Polar metabolites in unstimulated mouse bone marrow-derived macrophages

Mouse bone marrow cells were grown with L929-conditioned medium, which supplies M-CSF and turns them into macrophages. The cells were then reseeded overnight in serum-free RPMI and left unstimulated. Polar metabolites were extracted in 80% methanol and measured by HILIC LC-MS on an Orbitrap instrument.

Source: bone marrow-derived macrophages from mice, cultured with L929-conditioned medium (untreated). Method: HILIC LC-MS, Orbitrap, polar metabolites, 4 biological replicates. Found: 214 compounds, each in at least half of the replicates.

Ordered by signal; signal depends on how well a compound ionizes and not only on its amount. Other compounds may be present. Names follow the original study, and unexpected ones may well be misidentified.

• Leucine or Isoleucine
• Pyroglutamic acid or 1-Pyrroline-3-hydroxy-5-carboxylic acid
• Glutamine
• Taurine
• Proline or N-Acetyl-3-aminopropanal
• Phenylalanine
• Glucose
• Glutamic acid
• Phosphocholine
• Glycerophosphocholine
• Arginine
• Lactic acid
• Aspartic acid
• Citric acid or Isocitric acid
• Methionine
• Pyrophosphate
• Tyrosine
• Asparagine
• Ureidopropionic acid or Glycylglycine
• Pyridoxine or Norepinephrine
• Palmitic acid
• Histidine
• myo-Inositol
• Malic acid
• N-Acetylaspartic acid or 2-Amino-3-oxoadipic acid
• Valine
• Carnitine
• Tryptophan
• Indole-3-acetic acid or 5-Hydroxyindoleacetaldehyde
• Nicotinamide
• Threonine
• Erythrulose
• 2-Methylglutaconic acid
• Cystine
• Stearic acid
• Phosphocreatine
• Phenylacetic acid or 4-Hydroxyphenylacetaldehyde
• ATP
• Serine
• Succinic acid
• UDP-N-acetylglucosamine or UDP-N-acetylgalactosamine
• ADP
• Dihydrothymine
• Glutathione
• UDP-glucose or UDP-galactose
• Glucosamine
• CAR 2:0
• Pantothenic acid
• Fumaric acid
• 2-Hydroxyglutaric acid
• Gulonic acid
• Glutathione disulfide
• Acetylcholine or gamma-Butyrobetaine
• Myristic acid
• 3-Methyl-2-oxovaleric acid or 4-Methyl-2-oxovaleric acid
• NAD+
• N-Acetylneuraminic acid
• FA 18:1
• 2-Oxoglutaric acid
• Phosphodimethylethanolamine
• UTP
• Nonanoic acid
• Cytosine
• Cysteic acid
• Glycerol 3-phosphate
• AMP
• Adrenochrome or Hippuric acid
• Glycine
• CAR 3:0
• Mevalonic acid
• CAR 4:0
• 5'-Methylthioadenosine
• Itaconic acid or Mesaconic acid
• Fructose 1,6-bisphosphate
• Glucose 6-phosphate or Fructose 6-phosphate
• Creatinine
• UDP
• Lauric acid
• Adenine
• Methionine sulfoxide
• Capric acid
• Xylonic acid or Lyxonic acid
• Propionic acid
• Deoxyribose 5-phosphate or Deoxyribose 1-phosphate
• Alanine
• Palmitoleic acid
• 3-Phosphoglyceric acid or 2-Phosphoglyceric acid
• N6,N6,N6-Trimethyllysine
• N-Acetylglutamic acid
• Pyruvic acid
• N-Methylethanolamine phosphate
• Pentadecanoic acid
• 5-Phosphoribosylamine
• Salsolinol or N,N-Dimethyldopaminequinone
• Folic acid
• UMP
• Arachidonic acid
• 4-Hydroxynonenal or 3,4-Epoxynonanal
• FA 18:2
• 16-Hydroxypalmitic acid
• CDP-ethanolamine
• GTP
• 2'-Deoxycytidine
• Thiosulfate
• Glycinamide ribonucleotide
• CAR 16:0
• CTP
• Hypotaurine
• cis-Aconitic acid
• Cysteine
• Cytidine
• Glucosamine 6-phosphate
• CAR 16:1;OH
• Margaric acid
• 4-Hydroxyphenylacetic acid or 2-Hydroxyphenylacetic acid or 3,4-Dihydroxyphenylacetaldehyde
• 3-Hydroxyisovalerylcarnitine
• N-Formiminoglutamic acid
• Riboflavin
• N-Carbamoylaspartic acid
• 2-Deoxyribose
• DHA
• 13'-Carboxy-gamma-tocopherol
• Dihydroxyacetone phosphate
• CAR 18:1
• Thymine or Imidazoleacetic acid
• Sedoheptulose 7-phosphate
• CMP-N-acetylneuraminic acid
• Ribose phosphate
• N-Acetylserylaspartic acid
• Xanthine
• Sphingosine or 3-Ketosphinganine
• GDP
• Clupanodonic acid
• NADP+
• Man-beta1-4-GlcNAc
• Phosphoenolpyruvic acid
• UDP-glucuronic acid
• UDP-xylose
• Succinylcarnitine
• ADP-mannose or GDP-fucose or ADP-glucose
• Pyridoxal
• CAR 14:1
• Adipic acid
• Phenylacetaldehyde
• N-Glycolylneuraminic acid
• Kynurenine or Formyl-5-hydroxykynurenamine
• Azelaic acid
• 2-Aminomuconic acid
• ADP-ribose
• CAR 14:0
• 4-Hydroperoxy-2-nonenal
• IMP
• Hexadecanedioic acid
• Alanylleucine
• GMP
• 10-Hydroxydecanoic acid
• Dihomo-gamma-linolenic acid
• GDP-mannose
• Dimethylglycine
• gamma-Glutamyl-2-aminobutyric acid
• Hexitol
• Argininosuccinic acid
• N-Acetylmethionine
• Dopaminochrome
• 9,10-DiHOME or 12,13-DiHOME
• Citrulline
• Eicosenoic acid
• CDP
• S-Adenosylhomocysteine
• Ornithine
• Adenosine
• Uridine
• NADH
• Hypoxanthine
• Glyceric acid
• dUMP
• CMP-N-trimethyl-2-aminoethylphosphonate
• Uracil
• CAR 16:1
• CDP-choline
• Phosphoserine
• Sarcosine
• N-Acetylcystathionine
• FA 14:1
• 2-Hydroxy-4-methylpentanoic acid
• Carnosine
• Trimethylamine N-oxide
• CMP
• Guanine
• CAR 5:1
• 5-Methoxytryptophol
• Adrenaline or Normetanephrine
• Inosine
• 6-Phosphogluconic acid
• 9(10)-EpOME or 12(13)-EpOME
• Dihydroorotic acid
• Cysteinylglycine
• 4a,5-Epoxy-8a-hydroperoxytocopherone or 7,8-Epoxy-8a-hydroperoxytocopherone
• Erythrose 4-phosphate
• dCTP
• 5-Hydroxyisouric acid
• beta-Carboline
• 11'-Carboxy-alpha-chromanol
• Deoxyuridine
• Thymidine
• 15(S)-HETrE
• N-Formylglycinamide ribonucleotide
• CAR 15:0
• CAR 17:0
• Glycylphenylalanine
• Deoxyinosine
• Sedoheptulose 1,7-bisphosphate
• CAR 18:2
• 1,3-Bisphosphoglyceric acid or 2,3-Bisphosphoglyceric acid

Amino acids lead the list, including leucine or isoleucine, glutamine, phenylalanine, glutamate and arginine, along with taurine and the choline-head-group metabolites phosphocholine and glycerophosphocholine. Peak areas depend on how well each compound ionizes, so ranks across different compounds are only a rough guide to amounts. Some abundant compounds, such as glucose, amino acids and pyridoxine, are also components of the culture medium.